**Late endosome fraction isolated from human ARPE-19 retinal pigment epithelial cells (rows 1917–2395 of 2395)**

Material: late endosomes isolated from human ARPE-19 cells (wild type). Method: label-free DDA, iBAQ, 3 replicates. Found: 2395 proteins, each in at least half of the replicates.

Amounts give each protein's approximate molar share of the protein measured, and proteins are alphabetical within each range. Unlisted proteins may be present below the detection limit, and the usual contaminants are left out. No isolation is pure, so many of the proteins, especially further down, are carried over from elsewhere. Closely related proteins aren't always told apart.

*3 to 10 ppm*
AAAS [Q9NRG9]: annotated in: nucleus and nuclear pore complex; AAK1 [Q2M2I8]: annotated in: cell membrane and membrane; AARS1 [P49588]: annotated in: cytoplasm and nucleus; ABCC5 [O15440]: annotated in: basolateral cell membrane and Golgi; ABCD3 [P28288]: annotated in: peroxisome; ABLIM1 [O14639]: annotated in: cytoplasm and cytoskeleton; ACO1 [P21399]: annotated in: cytoplasm and cytosol; ACOX1 [Q15067]: annotated in: peroxisome; ACOX3 [O15254]: annotated in: peroxisome; ADAM22 [Q9P0K1]: annotated in: cell membrane and cell projection; ADCY6/ADCY5 [O43306]: annotated in: cell membrane and cell projection; AGAP3 [Q96P47]: annotated in: cytoplasm.
AGFG1 [P52594]: annotated in: nucleus and cytoplasmic vesicle; AGPAT4 [Q9NRZ5]: annotated in: endoplasmic reticulum; AK2 [P54819]: annotated in: mitochondrion; AKR1B1 [P15121]: annotated in: cytoplasm; ALDH9A1 [P49189]: annotated in: cytoplasm and cytosol; ALG9 [Q9H6U8]: annotated in: endoplasmic reticulum; ANXA3 [P12429]; AP3B1 [O00203]: annotated in: cytoplasmic vesicle and clathrin-coated vesicle membrane; APEH [P13798]: annotated in: cytoplasm; ARHGAP12 [Q8IWW6]; ARL15 [Q9NXU5]; ARMCX3 [Q9UH62]: annotated in: mitochondrion and cytoplasm.
ARPC5 [O15511]: annotated in: cytoplasm and cytoskeleton; ARRDC1 [Q8N5I2]: annotated in: cell membrane; ARSA [P15289]: annotated in: endoplasmic reticulum and lysosome; ATP1A3 [P13637]: annotated in: cell membrane; ATP2B3 [Q16720]: annotated in: cell membrane and presynaptic cell membrane; ATP5F1B [P06576]: annotated in: mitochondrion; ATP6V0A4 [Q9HBG4]: annotated in: apical cell membrane and basolateral cell membrane; ATP7B [P35670]: annotated in: Golgi and late endosome; ATP8B1 [O43520]: annotated in: cell membrane and apical cell membrane; ATRN [O75882]: annotated in: cell membrane and secreted; BACE2 [Q9Y5Z0]: annotated in: cell membrane and Golgi; BAG5 [Q9UL15].
BAIAP2L1 [Q9UHR4]: annotated in: cytoplasm and cytoskeleton; BLMH [Q13867]: annotated in: cytoplasm and cytoplasmic granule; BMP2K [Q9NSY1]: annotated in: nucleus; BMPR1A [P36894]: annotated in: cell membrane and cell surface; C17orf75 [Q9HAS0]: annotated in: Golgi and cytoplasmic vesicle; C1orf159 [Q96HA4]: annotated in: membrane; C1R [P00736]: annotated in: secreted and cell surface; C1S [P09871]: annotated in: secreted and cell surface; C2CD2 [Q9Y426]: annotated in: membrane; C2CD2L [O14523]: annotated in: endoplasmic reticulum and cell membrane; C2CD5 [Q86YS7]: annotated in: cytoplasmic vesicle membrane and cytoplasm; C6orf132 [Q5T0Z8].
CAD [P27708]: annotated in: cytoplasm and nucleus; CADM2 [Q8N3J6]: annotated in: cell membrane and synapse; CAPN1 [P07384]: annotated in: cytoplasm and cell membrane; CAPN2 [P17655]: annotated in: cytoplasm and cell membrane; CARS1 [P49589]: annotated in: cytoplasm; CASD1 [Q96PB1]: annotated in: Golgi; CAVIN2 [O95810]: annotated in: cytoplasm and cytosol; CCDC134 [Q9H6E4]: annotated in: endoplasmic reticulum and secreted; CCDC138 [Q96M89]; CCM2 [Q9BSQ5]: annotated in: cytoplasm; CCT8 [P50990]: annotated in: cytoplasm and cytoskeleton; CDC42BPB [Q9Y5S2]: annotated in: cytoplasm and cell membrane.
CELSR1 [Q9NYQ6]: annotated in: cell membrane; CGNL1 [Q0VF96]: annotated in: cell junction and tight junction; CHPF [Q8IZ52]: annotated in: Golgi and cytoplasm; CKAP5 [Q14008]: annotated in: cytoplasm and cytoskeleton; CKMT2/CKMT1A [P17540]: annotated in: mitochondrion; CLIC6 [Q96NY7]: annotated in: cytoplasm and cell membrane; CLSTN1 [O94985]: annotated in: postsynaptic cell membrane and endoplasmic reticulum; COL11A1 [P12107]: annotated in: secreted and extracellular space; CORO1B [Q9BR76]: annotated in: cytoplasm and cytoskeleton; CPE [P16870]: annotated in: cytoplasmic vesicle and secretory vesicle; CPNE3 [O75131]: annotated in: nucleus and cytoplasm; CPPED1 [Q9BRF8]: annotated in: cytoplasm.
CRELD1 [Q96HD1]: annotated in: membrane; CS [O75390]: annotated in: mitochondrion; CSNK2A3/CSNK2A1 [Q8NEV1]; CTDNEP1 [O95476]: annotated in: endoplasmic reticulum and nucleus; CTNNAL1 [Q9UBT7]: annotated in: cytoplasm and cytoskeleton; CUL5 [Q93034]: annotated in: nucleus; CYFIP1 [Q7L576]: annotated in: cytoplasm and perinuclear region; CYP1B1 [Q16678]: annotated in: endoplasmic reticulum and microsome membrane; CYTH3 [O43739]: annotated in: cytoplasm and cytosol; DAAM2 [Q86T65]; DAB2 [P98082]: annotated in: cytoplasm and cytoplasmic vesicle; DARS1 [P14868]: annotated in: cytoplasm and cytosol.
DCXR [Q7Z4W1]: annotated in: membrane; DDAH2 [O95865]: annotated in: cytoplasm and mitochondrion; DDX1 [Q92499]: annotated in: nucleus and cytoplasm; DDX17 [Q92841]: annotated in: nucleus and nucleolus; DGAT1 [O75907]: annotated in: endoplasmic reticulum; DHRS4/DHRS4L1 [Q9BTZ2]: annotated in: peroxisome and nucleus; DHX9 [Q08211]: annotated in: nucleus and nucleoplasm; DIP2B [Q9P265]: annotated in: cell projection and dendrite; DNAJC16 [Q9Y2G8]: annotated in: endoplasmic reticulum; DOCK5 [Q9H7D0]: annotated in: cytoplasm and cell membrane; DSC2 [Q02487]: annotated in: cell membrane and cell junction; DSE [Q9UL01]: annotated in: endoplasmic reticulum and Golgi.
DSP [P15924]: annotated in: cell junction and desmosome; DSTYK [Q6XUX3]: annotated in: cytoplasm and cell membrane; DZIP3 [Q86Y13]: annotated in: cytoplasm; EFEMP2 [O95967]: annotated in: secreted and extracellular space; EFNB1 [P98172]: annotated in: cell membrane and membrane raft; EIF2S2 [P20042]: annotated in: cytoplasm and cytosol; EIF2S3/EIF2S3B [P41091]: annotated in: cytoplasm and cytosol; EIF4G2 [P78344]; ELMO2 [Q96JJ3]: annotated in: cytoplasm and cytosol; EOGT [Q5NDL2]: annotated in: endoplasmic reticulum; EPB41L4A [Q9HCS5]: annotated in: cytoplasm and cytoskeleton; EPHA4 [P54764]: annotated in: cell membrane and cell projection.
EPS15L1 [Q9UBC2]: annotated in: cell membrane and nucleus; ERBB2 [P04626]: annotated in: cell membrane and cell projection; ESD [P10768]: annotated in: cytoplasm and cytoplasmic vesicle; EVI2B [P34910]: annotated in: membrane; EXOC7 [Q9UPT5]: annotated in: cytoplasm and cytosol; EXOC8 [Q8IYI6]: annotated in: cytoplasm and perinuclear region; EXT1 [Q16394]: annotated in: Golgi and endoplasmic reticulum; FAM234B [A2RU67]: annotated in: membrane and Golgi; FAM91A1 [Q658Y4]: annotated in: Golgi and cytoplasmic vesicle; FARSA [Q9Y285]: annotated in: cytoplasm; FARSB [Q9NSD9]: annotated in: cytoplasm; FBN1 [P35555]: annotated in: secreted and extracellular space.
FDPS [P14324]: annotated in: cytoplasm; FMR1 [Q06787]: annotated in: cytoplasm and cytoplasmic ribonucleoprotein granule; FNDC3A [Q9Y2H6]: annotated in: Golgi; FRMD6 [Q96NE9]: annotated in: cytoplasm and cell membrane; FURIN [P09958]: annotated in: Golgi and cell membrane; G3BP1 [Q13283]: annotated in: cytoplasm and cytosol; GALNT4 [Q8N4A0]: annotated in: Golgi; GARS1 [P41250]: annotated in: cytoplasm and cell projection; GART [P22102]; GASK1B [Q6UWH4]: annotated in: Golgi; GBE1 [Q04446]; GHDC [Q8N2G8]: annotated in: endoplasmic reticulum and nucleus.
GIT1 [Q9Y2X7]: annotated in: cytoplasm and synapse; GLCE [O94923]: annotated in: Golgi; GNPAT [O15228]: annotated in: peroxisome; GNPDA1 [P46926]: annotated in: cytoplasm; GOLGA1 [Q92805]: annotated in: Golgi and cytoplasmic vesicle; GOLGA3 [Q08378]: annotated in: cytoplasm and Golgi; GORAB [Q5T7V8]: annotated in: cytoplasm and Golgi; GOT1 [P17174]: annotated in: cytoplasm; GRAMD1A [Q96CP6]: annotated in: endoplasmic reticulum and cell membrane; GRAMD4 [Q6IC98]: annotated in: mitochondrion and endoplasmic reticulum; GSAP [A4D1B5]: annotated in: Golgi; GTF2I [P78347]: annotated in: cytoplasm and nucleus.
H6PD [O95479]: annotated in: endoplasmic reticulum; HDLBP [Q00341]: annotated in: cytoplasm and nucleus; HERC2 [O95714]: annotated in: cytoplasm and cytoskeleton; HNRNPUL1 [Q9BUJ2]: annotated in: nucleus; HPRT1 [P00492]: annotated in: cytoplasm; HPS4 [Q9NQG7]; HSPA9 [P38646]: annotated in: mitochondrion and nucleus; IDH1 [O75874]: annotated in: cytoplasm and cytosol; IDUA [P35475]: annotated in: lysosome; IFT56 [A0AVF1]: annotated in: cell projection and cilium; IFT74 [Q96LB3]: annotated in: cell projection and cilium; IFT81 [Q8WYA0]: annotated in: cell projection and cilium.
IGSF3 [O75054]: annotated in: membrane; IL17RA [Q96F46]: annotated in: cell membrane and secreted; ILF3 [Q12906]: annotated in: nucleus and nucleolus; IPO5 [O00410]: annotated in: cytoplasm and nucleus; IPO7 [O95373]: annotated in: cytoplasm and nucleus; ITCH [Q96J02]: annotated in: cell membrane and cytoplasm; ITGA2B [P08514]: annotated in: membrane; ITPR2 [Q14571]: annotated in: endoplasmic reticulum and cytoplasmic vesicle; ITPRID2 [P28290]: annotated in: cytoplasm; ITPRIP [Q8IWB1]: annotated in: cell membrane and nucleus; KARS1 [Q15046]: annotated in: cytoplasm and cytosol; KCTD10 [F5GWA4].
KCTD16 [Q68DU8]: annotated in: presynaptic cell membrane and postsynaptic cell membrane; KIDINS220 [Q9ULH0]: annotated in: membrane and late endosome; KIF16B [Q96L93]: annotated in: cytoplasm and cytoskeleton; KIFAP3 [Q92845]; LACTB2 [Q53H82]: annotated in: mitochondrion; LAMA4 [Q16363]: annotated in: secreted and extracellular space; LAMB1 [P07942]: annotated in: secreted and extracellular space; LDLRAP1 [Q5SW96]: annotated in: cytoplasm; LMNA [P02545]: annotated in: nucleus and nucleoplasm; LRP8 [Q14114]: annotated in: cell membrane and secreted; LRRC7 [Q96NW7]: annotated in: cytoplasm and postsynaptic density; MACF1 [H3BPE1].
MAN2A2 [P49641]: annotated in: Golgi; MAN2B1 [O00754]: annotated in: lysosome; MAP1B [P46821]: annotated in: cytoplasm and cytoskeleton; MAP4K4 [O95819]: annotated in: cytoplasm; MAPK1 [P28482]: annotated in: cytoplasm and cytoskeleton; MAPK3 [P27361]: annotated in: cytoplasm and nucleus; MAPRE1 [Q15691]: annotated in: cytoplasm and cytoskeleton; MARCHF5 [Q9NX47]: annotated in: mitochondrion and endoplasmic reticulum; MARCHF6 [O60337]: annotated in: endoplasmic reticulum; MARK2 [Q7KZI7]: annotated in: cell membrane and cytoplasm; MBOAT2 [Q6ZWT7]: annotated in: endoplasmic reticulum; MBTPS1 [Q14703]: annotated in: endoplasmic reticulum and Golgi.
MICA [Q29983]: annotated in: cell membrane and cytoplasm; MICAL2 [O94851]: annotated in: nucleus and cytoplasm; MINPP1 [Q9UNW1]: annotated in: endoplasmic reticulum and secreted; MLST8 [Q9BVC4]: annotated in: lysosome and cytoplasm; MMP15 [P51511]: annotated in: membrane; MTMR6 [Q9Y217]: annotated in: cytoplasm and endoplasmic reticulum; MTOR [P42345]: annotated in: lysosome and endoplasmic reticulum; MYH14 [Q7Z406]; MYO6 [Q9UM54]: annotated in: Golgi and nucleus; MYZAP [P0CAP1]: annotated in: cytoplasm and cytoskeleton; NAP1L1 [P55209]: annotated in: nucleus and melanosome; NCR3LG1 [Q68D85]: annotated in: cell membrane.
NCS1 [P62166]: annotated in: Golgi and postsynaptic density; NDFIP1 [Q9BT67]: annotated in: endosome membrane and Golgi; NEDD1 [Q8NHV4]: annotated in: cytoplasm and cytoskeleton; NEU1 [Q99519]: annotated in: lysosome and cell membrane; NFXL1 [Q6ZNB6]: annotated in: membrane; NME3 [Q13232]: annotated in: mitochondrion and cytoplasm; NOMO1 [Q15155]: annotated in: endoplasmic reticulum; NPEPPS [P55786]: annotated in: cytoplasm and cytosol; NRXN3 [Q9Y4C0]: annotated in: presynaptic cell membrane; NUTF2 [P61970]: annotated in: cytoplasm and cytosol; OCIAD2 [Q56VL3]: annotated in: endosome and mitochondrion; OCRL [Q01968]: annotated in: cytoplasmic vesicle and phagosome membrane.
OGT [O15294]: annotated in: nucleus and cytoplasm; OLA1 [Q9NTK5]: annotated in: cytoplasm and nucleus; OPA1 [O60313]: annotated in: mitochondrion; OSBPL10 [Q9BXB5]: annotated in: cytoplasm and cytoskeleton; P3H3 [Q8IVL6]: annotated in: endoplasmic reticulum; P3H4 [Q92791]: annotated in: endoplasmic reticulum; P4HTM [Q9NXG6]: annotated in: endoplasmic reticulum; PABPC1/PABPC3 [P11940]: annotated in: cytoplasm and stress granule; PARD6B [Q9BYG5]: annotated in: cytoplasm and cell membrane; PARVB [Q9HBI1]: annotated in: cell junction and focal adhesion; PCNA [P12004]: annotated in: nucleus; PDZD8 [Q8NEN9]: annotated in: endoplasmic reticulum.
PFKM [P08237]: annotated in: cytoplasm; PHLDA1 [Q8WV24]: annotated in: cytoplasm and cytoplasmic vesicle; PHLDB1 [Q86UU1]; PHLDB2 [Q86SQ0]: annotated in: cytoplasm and cell cortex; PIGB [Q92521]: annotated in: endoplasmic reticulum; PIK3C2A [O00443]: annotated in: cell membrane and cytoplasmic vesicle; PLCD1 [P51178]; PLD5 [Q8N7P1]: annotated in: membrane; PLEKHA5 [Q9HAU0]: annotated in: cytoplasm; PLEKHA6 [Q9Y2H5]; PLXNA1 [Q9UIW2]: annotated in: cell membrane; PM20D2 [Q8IYS1].
PPFIBP1 [Q86W92]: annotated in: cytoplasm and cell cortex; PPP1R12C [Q9BZL4]: annotated in: cytoplasm and cytoskeleton; PPP3CA/PPP3CB [Q08209]: annotated in: cytoplasm and cell membrane; PRDX5 [P30044]: annotated in: mitochondrion and cytoplasm; PRKAG1 [P54619]; PRKCD [Q05655]: annotated in: cytoplasm and perinuclear region; PRKDC [P78527]: annotated in: nucleus and nucleolus; PRKRA [O75569]: annotated in: cytoplasm and perinuclear region; PSG4 [Q00888]: annotated in: secreted; PSMA1 [P25786]: annotated in: cytoplasm and nucleus; PSMC2 [P35998]: annotated in: cytoplasm; PSMC5 [P62195]: annotated in: cytoplasm and nucleus.
PSMC6 [P62333]: annotated in: cytoplasm and nucleus; PSMD11 [O00231]: annotated in: nucleus and cytoplasm; PSMD13 [Q9UNM6]; PSMD6 [Q15008]; PTBP1 [P26599]: annotated in: nucleus; PTDSS1 [P48651]: annotated in: endoplasmic reticulum; PTPN11 [Q06124]: annotated in: cytoplasm and nucleus; PTPRA [P18433]: annotated in: cell membrane and cell junction; PXMP2 [Q9NR77]: annotated in: peroxisome; RAB11FIP1 [Q6WKZ4]: annotated in: recycling endosome and cytoplasmic vesicle; RAB30 [Q15771]: annotated in: membrane and Golgi; RAB39A [Q14964]: annotated in: cell membrane and cytoplasmic vesicle.
RARS1 [P54136]: annotated in: cytoplasm and cytosol; RBSN [Q9H1K0]: annotated in: cell membrane and early endosome membrane; RELN [P78509]: annotated in: secreted and extracellular space; RHOBTB3 [O94955]: annotated in: Golgi; RMDN2 [Q96LZ7]: annotated in: membrane and cytoplasm; RNFT1 [Q5M7Z0]: annotated in: endoplasmic reticulum; RPS12 [P25398]: annotated in: cytoplasm and nucleus; RSPRY1 [Q96DX4]: annotated in: secreted; RSU1 [Q15404]; RTCB [Q9Y3I0]: annotated in: nucleus and cytoplasm; RTRAF [Q9Y224]: annotated in: nucleus and cytoplasm; SCAP [Q12770]: annotated in: endoplasmic reticulum and Golgi.
SEC13 [P55735]: annotated in: cytoplasmic vesicle and copii-coated vesicle membrane; SEC16A [O15027]: annotated in: endoplasmic reticulum and Golgi; SEC23IP [Q9Y6Y8]: annotated in: cytoplasmic vesicle and copii-coated vesicle membrane; SEC24D [O94855]: annotated in: cytoplasmic vesicle and copii-coated vesicle membrane; SEMA3C [Q99985]: annotated in: secreted; SEPTIN10 [Q9P0V9]: annotated in: cytoplasm and cytoskeleton; SERPINB2 [P05120]: annotated in: cytoplasm and secreted; SERPINB6 [P35237]: annotated in: cytoplasm; SGMS2 [Q8NHU3]: annotated in: cell membrane and Golgi; SLC12A8 [A0AV02]: annotated in: membrane; SLC16A4 [O15374]: annotated in: cell membrane; SLC22A5 [O76082]: annotated in: cell membrane and apical cell membrane.
SLC25A13 [Q9UJS0]: annotated in: mitochondrion; SLC25A6 [P12236]: annotated in: mitochondrion and membrane; SLC35A2 [P78381]: annotated in: endoplasmic reticulum and Golgi; SLC44A5 [Q8NCS7]: annotated in: cell membrane; SLC6A6 [P31641]: annotated in: cell membrane; SLC9B2 [Q86UD5]: annotated in: cell membrane and mitochondrion; SMPD2 [O60906]: annotated in: cell membrane; SNTA1 [Q13424]: annotated in: cell membrane and sarcolemma; SNX19 [Q92543]: annotated in: early endosome membrane and cytoplasmic vesicle membrane; SNX33 [Q8WV41]: annotated in: cytoplasm and cytosol; SORL1 [Q92673]: annotated in: Golgi and endosome membrane; SPATS2L [Q9NUQ6]: annotated in: cytoplasm and nucleus.
SREBF2 [Q12772]: annotated in: endoplasmic reticulum and Golgi; STAU1 [O95793]: annotated in: cytoplasm and rough endoplasmic reticulum; STIM2 [Q9P246]: annotated in: endoplasmic reticulum; STON1 [Q9Y6Q2]: annotated in: cytoplasm and membrane; STRN [O43815]: annotated in: cytoplasm and membrane; STXBP5 [Q5T5C0]: annotated in: cytoplasm and cell membrane; SUCO [Q9UBS9]: annotated in: rough endoplasmic reticulum membrane; SULT1C2 [O00338]: annotated in: cytoplasm and lysosome; SYNCRIP [O60506]: annotated in: cytoplasm and microsome; TAOK1 [Q7L7X3]: annotated in: cytoplasm; TBC1D24 [Q9ULP9]: annotated in: cell membrane and cytoplasm; TBCD [Q9BTW9]: annotated in: cell junction and tight junction.
TENM4 [Q6N022]: annotated in: cell membrane and cell projection; TES [Q9UGI8]: annotated in: cytoplasm and cell junction; TET1 [Q8NFU7]: annotated in: nucleus and chromosome; TGFBR1 [P36897]: annotated in: cell membrane and cell junction; TGFBR3 [Q03167]: annotated in: cell membrane and secreted; TGFBRAP1 [Q8WUH2]: annotated in: cytoplasm and early endosome; TLN2 [Q9Y4G6]: annotated in: cytoplasm and cell junction; TMEM51 [Q9NW97]: annotated in: membrane; TMEM68 [Q96MH6]: annotated in: endoplasmic reticulum; TOM1 [O60784]: annotated in: cytoplasm and endosome membrane; TPCN2 [Q8NHX9]: annotated in: late endosome membrane and lysosome; TPRN [Q4KMQ1]: annotated in: cell projection and stereocilium.
TRAPPC10 [P48553]: annotated in: Golgi; TRIM23 [P36406]: annotated in: cytoplasm and endomembrane system; TRIM47 [Q96LD4]: annotated in: cytoplasm and nucleus; TTC7B [Q86TV6]: annotated in: cytoplasm and cytosol; TUBB3 [Q13509]: annotated in: cytoplasm and cytoskeleton; TWF1 [Q12792]: annotated in: cytoplasm and cytoskeleton; TYW1 [Q9NV66]; UBE2V1/UBE2V2 [Q13404]: annotated in: nucleus; ULK3 [Q6PHR2]: annotated in: cytoplasm; UNC45A [Q9H3U1]: annotated in: cytoplasm and perinuclear region; USP54 [Q70EL1]; VEPH1 [Q14D04]: annotated in: cell membrane.
VPS18 [Q9P253]: annotated in: late endosome membrane and lysosome; VPS4A [Q9UN37]: annotated in: late endosome membrane and midbody; WDR11 [Q9BZH6]: annotated in: cytoplasm and cytoskeleton; XXYLT1 [Q8NBI6]: annotated in: endoplasmic reticulum; ZDHHC6 [Q9H6R6]: annotated in: endoplasmic reticulum.

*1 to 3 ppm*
ABI1 [Q8IZP0]: annotated in: cytoplasm and nucleus; ADAMTS13 [Q76LX8]: annotated in: secreted; ADGRL2 [O95490]: annotated in: postsynaptic cell membrane; AKR1A1 [P14550]: annotated in: cytoplasm and cytosol; ANKFY1 [Q9P2R3]: annotated in: cytoplasm and endosome membrane; ARHGEF12 [Q9NZN5]: annotated in: cytoplasm and membrane; ARL13B [Q3SXY8]: annotated in: cell projection and cilium membrane; ARSL [P51690]: annotated in: Golgi; ATIC [P31939]: annotated in: cytoplasm and cytosol; BLTP1 [Q2LD37]: annotated in: cell membrane and endoplasmic reticulum; BLTP2 [Q14667]: annotated in: cell membrane and endoplasmic reticulum; BMPER [Q8N8U9]: annotated in: secreted; BMPR2 [Q13873]: annotated in: cell membrane; CAMK2D [Q13557]: annotated in: cell membrane and sarcolemma; CAND1 [Q86VP6]: annotated in: cytoplasm and nucleus; CAPN7 [Q9Y6W3]: annotated in: nucleus; CARMIL1 [Q5VZK9]: annotated in: cytoplasm and cytoskeleton.
CCDC80 [Q76M96]: annotated in: secreted and extracellular space; CDK1 [P06493]: annotated in: nucleus and cytoplasm; CHRDL1 [Q9BU40]: annotated in: secreted; CLIC2 [O15247]: annotated in: cytoplasm and membrane; CNTNAP1 [P78357]: annotated in: membrane and cell junction; COL1A1 [P02452]: annotated in: secreted and extracellular space; COL4A2 [P08572]: annotated in: secreted and extracellular space; COPA [P53621]: annotated in: cytoplasm and Golgi; CSE1L [P55060]: annotated in: cytoplasm and nucleus; CTNND2 [Q9UQB3]: annotated in: nucleus and cell junction; CUL1 [Q13616]; DAGLA [Q9Y4D2]: annotated in: cell membrane and postsynaptic density membrane; DNM2 [P50570]: annotated in: cytoplasm and cytoskeleton; DOCK7 [Q96N67]: annotated in: cell projection and axon; DYNC1H1 [Q14204]: annotated in: cytoplasm and cytoskeleton; EIF3B [P55884]: annotated in: cytoplasm and stress granule; EPN1 [Q9Y6I3]: annotated in: cytoplasm and cell membrane.
EPRS1 [P07814]: annotated in: cytoplasm and cytosol; ERC1 [Q8IUD2]: annotated in: cytoplasm and cytoskeleton; EXOC6B [Q9Y2D4]; FAT4 [Q6V0I7]: annotated in: membrane; FBN2 [P35556]: annotated in: secreted and extracellular space; GBF1 [Q92538]: annotated in: Golgi and endoplasmic reticulum; GLS [O94925]: annotated in: mitochondrion and cytoplasm; GOLGA2 [Q08379]: annotated in: Golgi and endoplasmic reticulum; GPD2 [P43304]: annotated in: mitochondrion; GRID1 [Q9ULK0]: annotated in: postsynaptic cell membrane; GSTM3 [P21266]: annotated in: cytoplasm; HID1 [Q8IV36]: annotated in: cytoplasm and Golgi; HSPA4 [P34932]: annotated in: cytoplasm; IFT172 [Q9UG01]: annotated in: cell projection and cilium; IQGAP2 [Q13576]; IRS2 [Q9Y4H2]: annotated in: cytoplasm and cytosol; KANK1 [Q14678]: annotated in: cytoplasm and cell cortex.
KBTBD11 [O94819]; KIF3A [Q9Y496]: annotated in: cytoplasm and cytoskeleton; KLC2 [Q9H0B6]: annotated in: cytoplasm and cytoskeleton; LIMCH1 [Q9UPQ0]: annotated in: cytoplasm and cytoskeleton; LMTK2 [Q8IWU2]: annotated in: membrane; LRP12 [Q9Y561]: annotated in: membrane and coated pit; LRRC47 [Q8N1G4]; LUZP1 [Q86V48]: annotated in: cytoplasm and cytoskeleton; MDGA1 [Q8NFP4]: annotated in: cell membrane; MEGF8 [Q7Z7M0]: annotated in: membrane; MPP1 [Q00013]: annotated in: cell membrane and cell projection; MYO10 [Q9HD67]: annotated in: cytoplasm and cytosol; NAGA [P17050]: annotated in: lysosome; NDUFS1 [P28331]: annotated in: mitochondrion; NIPAL4 [Q0D2K0]: annotated in: cell membrane; NUP210 [Q8TEM1]: annotated in: nucleus and nuclear pore complex; OSMR [Q99650]: annotated in: membrane.
PAPSS2 [O95340]; PGM1 [P36871]: annotated in: cytoplasm; PIK3R4 [Q99570]: annotated in: late endosome and cytoplasmic vesicle; PLXNA3 [P51805]: annotated in: cell membrane; PLXND1 [Q9Y4D7]: annotated in: cell membrane and cell projection; POLD1 [P28340]: annotated in: nucleus; PPP1R9A [Q9ULJ8]: annotated in: cytoplasm and cytoskeleton; PPP3CC [P48454]: annotated in: mitochondrion; PSD3 [Q9NYI0]: annotated in: cell membrane and cell projection; PSMC1 [P62191]: annotated in: cytoplasm and nucleus; PSMD12 [O00232]; PSMD2 [Q13200]; RHOT1 [Q8IXI2]: annotated in: mitochondrion; RICTOR [Q6R327]: annotated in: cell membrane and endoplasmic reticulum; RNPEP [Q9H4A4]: annotated in: secreted; RUVBL1 [Q9Y265]: annotated in: nucleus and nucleoplasm; SCG2 [P13521]: annotated in: secreted.
SCYL1 [Q96KG9]: annotated in: cytoplasm and cytoskeleton; SEC31A [O94979]: annotated in: cytoplasm and cytoplasmic vesicle; SEMA4C [Q9C0C4]: annotated in: postsynaptic density membrane and cytoplasmic vesicle; SHMT2 [P34897]: annotated in: mitochondrion and cytoplasm; SPART [Q8N0X7]: annotated in: cytoplasm and midbody; STAMBP [O95630]: annotated in: nucleus and membrane; SVEP1 [Q4LDE5]: annotated in: secreted and nucleus; SYNRG [Q9UMZ2]: annotated in: cytoplasm and Golgi; TBC1D30 [Q9Y2I9]: annotated in: cell membrane; TENM3 [Q9P273]: annotated in: cell membrane and cell projection; TIAM2 [Q8IVF5]: annotated in: cytoplasm and cell projection; TMEM94 [Q12767]: annotated in: endoplasmic reticulum; TNKS1BP1 [Q9C0C2]: annotated in: nucleus and cytoplasm; TPP2 [P29144]: annotated in: cytoplasm and nucleus; TRIM14 [Q14142]: annotated in: mitochondrion and cytoplasmic vesicle; TRIP11 [Q15643]: annotated in: Golgi and cytoplasm; TTC17 [Q96AE7]: annotated in: cytoplasm and cell membrane.
TTC7A [Q9ULT0]: annotated in: cytoplasm and cell membrane; TYK2 [P29597]; U2AF1 [Q01081]: annotated in: nucleus; UNC13D [Q70J99]: annotated in: cytoplasm and membrane; VPS16 [Q9H269]: annotated in: late endosome membrane and lysosome; VPS8 [Q8N3P4]: annotated in: early endosome; WARS1 [P23381]: annotated in: cytoplasm; WASHC4 [Q2M389]: annotated in: early endosome; WWP2/WWP1 [O00308]: annotated in: nucleus; XYLT2 [Q9H1B5]: annotated in: Golgi and secreted.

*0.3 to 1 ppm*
ABCC10 [Q5T3U5]: annotated in: cell membrane and basolateral cell membrane; ABR [Q12979]: annotated in: cell projection and dendritic spine; ANK2 [Q01484]: annotated in: cytoplasm and cytoskeleton; CC2D1A [Q6P1N0]: annotated in: cytoplasm and nucleus; COL6A3 [P12111]: annotated in: secreted and extracellular space; DLG5 [Q8TDM6]: annotated in: cell junction and cell membrane; DMXL1 [Q9Y485]; DNAH8 [Q96JB1]: annotated in: cytoplasm and cytoskeleton; EVC [P57679]: annotated in: cell membrane and cytoplasm; FAT3 [Q8TDW7]: annotated in: membrane; ITPR1 [Q14643]: annotated in: endoplasmic reticulum and cytoplasmic vesicle; LAMA5 [O15230]: annotated in: secreted and extracellular space; MYO18A [Q92614]: annotated in: Golgi and cytoplasm; NF1 [P21359]: annotated in: nucleus and nucleolus; PLCB3 [Q01970]: annotated in: cytoplasm and membrane; PTPN13 [Q12923]: annotated in: cytoplasm and cytoskeleton; RPTOR [Q8N122]: annotated in: lysosome and cytoplasm; SPAG9 [O60271]: annotated in: cytoplasm and perinuclear region; TANC1 [Q9C0D5]: annotated in: postsynaptic density; TJP2 [Q9UDY2]: annotated in: cell junction and adherens junction; TTN [Q8WZ42]: annotated in: cytoplasm and nucleus; XPO1 [O14980]: annotated in: cytoplasm and nucleus.

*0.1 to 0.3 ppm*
DST [Q03001]: annotated in: cytoplasm and cytoskeleton; FSIP2 [Q5CZC0]; LYST [Q99698]: annotated in: cytoplasm; PTPRB [P23467]: annotated in: membrane.